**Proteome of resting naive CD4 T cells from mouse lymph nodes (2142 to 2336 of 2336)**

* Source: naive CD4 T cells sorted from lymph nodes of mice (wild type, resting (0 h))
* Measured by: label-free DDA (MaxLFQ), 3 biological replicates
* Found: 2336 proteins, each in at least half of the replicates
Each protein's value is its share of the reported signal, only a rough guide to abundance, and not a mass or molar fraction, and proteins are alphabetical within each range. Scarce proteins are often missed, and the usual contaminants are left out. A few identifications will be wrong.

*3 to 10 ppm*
Abraxas2 (BRISC complex subunit Abraxas 2); Ago1/Ago3/Ago4 (Protein argonaute-1); Ap2s1 (AP-2 complex subunit sigma); Ap3b1 (AP-3 complex subunit beta-1); Brk1 (Protein BRICK1); Ccnt1 (Cyclin-T1); Cebpz (CCAAT/enhancer-binding protein zeta); Emc7 (Endoplasmic reticulum membrane protein complex subunit 7); Engase (Cytosolic endo-beta-N-acetylglucosaminidase); Enoph1 (Enolase-phosphatase E1); Fgd3 (FYVE, RhoGEF and PH domain-containing protein 3); Gfm1 (Elongation factor G, mitochondrial); Gmip (GEM-interacting protein); H2-T23 (H-2 class I histocompatibility antigen, D-37 alpha chain); Hypk (Huntingtin-interacting protein K).
Las1l (Ribosomal biogenesis protein LAS1L); Madd (MAP kinase-activating death domain protein); Map2k6 (Dual specificity mitogen-activated protein kinase kinase 6); Mcts1/Mcts2 (Malignant T-cell-amplified sequence 1); Mrpl46 (Large ribosomal subunit protein mL46); Nle1 (Notchless protein homolog 1); Noc2l (Nucleolar complex protein 2 homolog); Opa1 (Dynamin-like GTPase OPA1, mitochondrial); Pogz (Pogo transposable element with ZNF domain); Polr2d (DNA-directed RNA polymerase II subunit RPB4); Pus7 (Pseudouridylate synthase 7 homolog); Rprd2 (Regulation of nuclear pre-mRNA domain-containing protein 2); Sec23ip (SEC23-interacting protein); Sqor (Sulfide:quinone oxidoreductase, mitochondrial); Tsg101 (Tumor susceptibility gene 101 protein).
Txndc5 (Thioredoxin domain-containing protein 5); Utp20 (Small subunit processome component 20 homolog); Xrcc5 (X-ray repair cross-complementing protein 5); Znf593 (Zinc finger protein 593).

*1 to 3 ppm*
Aacs (Acetoacetyl-CoA synthetase); Afg3l2 (Mitochondrial inner membrane m-AAA protease component AFG3L2); Ankfy1 (Rabankyrin-5); Anxa4 (Annexin A4); Babam1 (BRISC and BRCA1-A complex member 1); Bccip (BRCA2 and CDKN1A-interacting protein); Bpifa2 (BPI fold-containing family A member 2); Cars1 (Cysteine--tRNA ligase, cytoplasmic); Cblb (E3 ubiquitin-protein ligase CBL-B); Ccdc88b (Coiled-coil domain-containing protein 88B); Cdk17 (Cyclin-dependent kinase 17); Cdk2/Cdk3 (Cyclin-dependent kinase 2); Clpx (ATP-dependent clpX-like chaperone, mitochondrial); Cnot3 (CCR4-NOT transcription complex subunit 3); Coasy (Bifunctional coenzyme A synthase); Crot (Peroxisomal carnitine O-octanoyltransferase); Cyp2d26 (Cytochrome P450 2D26); Dcaf7 (DDB1- and CUL4-associated factor 7); Ddrgk1 (DDRGK domain-containing protein 1); Ddx10 (Probable ATP-dependent RNA helicase DDX10); Ddx55 (ATP-dependent RNA helicase DDX55); Dera (Deoxyribose-phosphate aldolase); Dhx30 (ATP-dependent RNA helicase DHX30); Dnajc11 (DnaJ homolog subfamily C member 11); Dut (Deoxyuridine 5'-triphosphate nucleotidohydrolase); Ecpas (Proteasome adapter and scaffold protein ECM29); Ehd4 (EH domain-containing protein 4); Eif2b3 (Translation initiation factor eIF2B subunit gamma); Elp3 (Elongator complex protein 3).
Emb (Embigin); Emc3 (ER membrane protein complex subunit 3); Ep400 (E1A-binding protein p400); Exoc2 (Exocyst complex component 2); Exoc8 (Exocyst complex component 8); Fmr1 (Fragile X messenger ribonucleoprotein 1); Fryl (FRY like transcription coactivator); Fto (Alpha-ketoglutarate-dependent dioxygenase FTO); Fyttd1 (UAP56-interacting factor); Gatd1 (Glutamine amidotransferase-like class 1 domain-containing protein 1); Gbp5 (Guanylate-binding protein 5); Gclc (Glutamate--cysteine ligase catalytic subunit); Gclm (Glutamate--cysteine ligase regulatory subunit); Gigyf2 (GRB10-interacting GYF protein 2); Gpn1 (GPN-loop GTPase 1); Gtf2a1 (Transcription initiation factor IIA subunit 1); Gusb (Beta-glucuronidase); Hat1 (Histone acetyltransferase type B catalytic subunit); Hnrnph3 (Heterogeneous nuclear ribonucleoprotein H3); Hspbp1 (Hsp70-binding protein 1); Igf2bp3 (Insulin-like growth factor 2 mRNA-binding protein 3); IntS13 (Integrator complex subunit 13); Ist1 (IST1 homolog); Klc1 (Kinesin light chain 1); Kpna2 (Importin subunit alpha-1); Kri1 (Protein KRI1 homolog); Lcmt1 (Leucine carboxyl methyltransferase 1); Lig3 (DNA ligase 3); Man2c1 (Alpha-mannosidase 2C1).
Map2k2 (Dual specificity mitogen-activated protein kinase kinase 2); Map2k4 (Dual specificity mitogen-activated protein kinase kinase 4); Mapk9 (Mitogen-activated protein kinase 9); Mapre2 (Microtubule-associated protein RP/EB family member 2); Mecr (Enoyl-[acyl-carrier-protein] reductase, mitochondrial); Mettl16 (RNA N(6)-adenosine-methyltransferase METTL16); Micos13 (MICOS complex subunit MIC13); Mrpl15 (Large ribosomal subunit protein uL15m); Mrpl21 (Large ribosomal subunit protein bL21m); Mrpl39 (Large ribosomal subunit protein mL39); Mrpl48 (Large ribosomal subunit protein mL48); Mrps21 (Small ribosomal subunit protein bS21m); Mrps9 (Small ribosomal subunit protein uS9m); Mtmr1 (Phosphatidylinositol-3-phosphate phosphatase MTMR1); Mycbp2 (E3 ubiquitin-protein ligase MYCBP2); Myo9b (Unconventional myosin-IXb); Naxd (ATP-dependent (S)-NAD(P)H-hydrate dehydratase); Ncstn (Nicastrin); Ndufa4 (Cytochrome c oxidase subunit NDUFA4); Nemf (Ribosome quality control complex subunit NEMF); Nfu1 (NFU1 iron-sulfur cluster scaffold homolog, mitochondrial); Ngdn (Neuroguidin); Noc3l (Nucleolar complex protein 3 homolog); Nol9 (Polynucleotide 5'-hydroxyl-kinase NOL9); Nomo1 (BOS complex subunit NOMO1); Nsmce4a (Non-structural maintenance of chromosomes element 4); Nup43 (Nucleoporin Nup43); P10404 (MLV-related proviral Env polyprotein); Padi2 (Protein-arginine deiminase type-2).
Parp14 (Protein mono-ADP-ribosyltransferase PARP14); Paxbp1 (PAX3- and PAX7-binding protein 1); Pck2 (Phosphoenolpyruvate carboxykinase [GTP], mitochondrial); Pdlim5 (PDZ and LIM domain protein 5); Pold1 (DNA polymerase delta catalytic subunit); Polr1a (DNA-directed RNA polymerase I subunit RPA1); Polr1b (DNA-directed RNA polymerase I subunit RPA2); Pou2f3/Pou2f2 (POU domain, class 2, transcription factor 3); Ppan (Suppressor of SWI4 1 homolog); Prrc1 (Protein PRRC1); Prxl2a (Peroxiredoxin-like 2A); Psmb5 (Proteasome subunit beta type-5); Pwp2 (Periodic tryptophan protein 2 homolog); Pxn (Paxillin); Q3TQI7 (Splicing factor C9orf78 homolog); Rabggta (Geranylgeranyl transferase type-2 subunit alpha); Rfc4 (Replication factor C subunit 4); Ric8a (Chaperone Ric-8A); Rmnd5a (E3 ubiquitin-protein ligase RMND5A); Rpp30 (Ribonuclease P protein subunit p30); Rps6ka5 (Ribosomal protein S6 kinase alpha-5); Samm50 (Sorting and assembly machinery component 50 homolog); Sar1b (Small COPII coat GTPase SAR1B); Sdad1 (Protein SDA1 homolog); Sfr1 (Swi5-dependent recombination DNA repair protein 1 homolog); Slc4a1ap (Solute carrier family 4 (anion exchanger), member 1, adaptor protein); Slfn2 (Schlafen family member 2); Smarca2 (SWI/SNF-related matrix-associated actin-dependent regulator of chromatin subfamily A member 2); Smc2 (Structural maintenance of chromosomes protein 2).
Srbd1 (S1 RNA-binding domain-containing protein 1); Stap1 (Signal-transducing adaptor protein 1); Stat2 (Signal transducer and activator of transcription 2); Stxbp3 (Syntaxin-binding protein 3); Supv3l1 (ATP-dependent RNA helicase SUPV3L1, mitochondrial); Taf4 (TATA-box binding protein associated factor 4); Taf9/Taf9b (Transcription initiation factor TFIID subunit 9); Taok3 (Serine/threonine-protein kinase TAO3); Tbc1d1 (TBC1 domain family member 1); Tbcd (Tubulin-specific chaperone D); Tfip11 (Tuftelin-interacting protein 11); Tle3 (Transducin-like enhancer protein 3); Trmt6 (tRNA (adenine(58)-N(1))-methyltransferase non-catalytic subunit TRM6); Tsc22d4 (TSC22 domain family protein 4); Tut4/Tut7 (Terminal uridylyltransferase 4); Twf1 (Twinfilin-1); Txndc9 (Thioredoxin domain-containing protein 9); Ube2z (Ubiquitin-conjugating enzyme E2 Z); Unc119b (Protein unc-119 homolog B); Urb1 (Nucleolar pre-ribosomal-associated protein 1); Usp10 (Ubiquitin carboxyl-terminal hydrolase 10); Usp19 (Ubiquitin carboxyl-terminal hydrolase 19); Utrn (Utrophin); Virma (Protein virilizer homolog); Wdr26 (WD repeat-containing protein 26); Xpot (Exportin-T); Xrcc1 (DNA repair protein XRCC1); Yme1l1 (ATP-dependent zinc metalloprotease YME1L1).

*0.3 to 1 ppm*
Apaf1 (Apoptotic protease-activating factor 1); Atp2b1/Atp2b4 (Plasma membrane calcium-transporting ATPase 1); Ddx24 (ATP-dependent RNA helicase DDX24); Hbs1l (HBS1-like protein); Kctd12 (BTB/POZ domain-containing protein KCTD12); Map4k1 (Mitogen-activated protein kinase kinase kinase kinase 1); Map4k2 (Mitogen-activated protein kinase kinase kinase kinase 2); Naa25 (N-alpha-acetyltransferase 25, NatB auxiliary subunit); Plbd2 (Putative phospholipase B-like 2); Ptpn14 (Tyrosine-protein phosphatase non-receptor type 14); Setd3 (Actin-histidine N-methyltransferase); Skic3 (Superkiller complex protein 3); Stub1 (E3 ubiquitin-protein ligase CHIP); Trim25 (E3 ubiquitin/ISG15 ligase TRIM25); Trmt2a (tRNA (uracil-5-)-methyltransferase homolog A); Ubl4a (Ubiquitin-like protein 4A); Vps33b (Vacuolar protein sorting-associated protein 33B).